# Caenorhabditis elegans CELE_Y43F8B.1 Prion-like-(Q/N-rich)-domain-bearing protein

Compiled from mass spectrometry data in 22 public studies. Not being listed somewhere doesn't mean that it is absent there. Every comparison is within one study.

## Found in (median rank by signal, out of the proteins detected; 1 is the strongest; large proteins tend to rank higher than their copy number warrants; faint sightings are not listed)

- whole animal; no. 470 of 4700 (4 studies, 190 to 580)
- dauer larva; no. 390 of 3100 (1 study)
- whole organism; no. 470 of 3800 (7 studies, 170 to 900)
- whole body; no. 680 of 5100 (5 studies, 430 to 1100)
- young adult; no. 1300 of 5200 (2 studies, 140 to 2500)
- adult worm; no. 930 of 2100 (1 study)
- L4 larva; no. 900 of 1700 (1 study)
- whole worm; no. 920 of 1400 (1 study)
- larva; no. 1800 of 3300 (1 study)

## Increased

- single whole adult Caenorhabditis elegans worms; adult day 10 vs adult day 1: 2.4-fold (n=10)
- single whole adult Caenorhabditis elegans worms; adult day 5 vs adult day 1: 1.8-fold (n=11)
- whole adult C. elegans worms; day 5 vs day 1 of adulthood, wild type: 2.1-fold (n=4)
- whole adult C. elegans worms; daf-2(e1370) vs wild type, both at day 15 of adulthood: 3-fold (n=4)
- whole adult Caenorhabditis elegans worms fed E. coli HT115; adult day 12 vs adult day 2, both control RNAi: 2.2-fold (n=5)

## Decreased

- whole daf-2(e1370) mutant Caenorhabditis elegans larvae; L3 larvae (exiting dauer) vs dauer larvae: 33-fold (n=3)

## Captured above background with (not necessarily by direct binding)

- streptavidin pull-downs from whole-worm lysates of Caenorhabditis elegans; SUTU-7::TurboID pull-down vs rab-3 promoter TurboID control pull-down: 3.7-fold (n=3)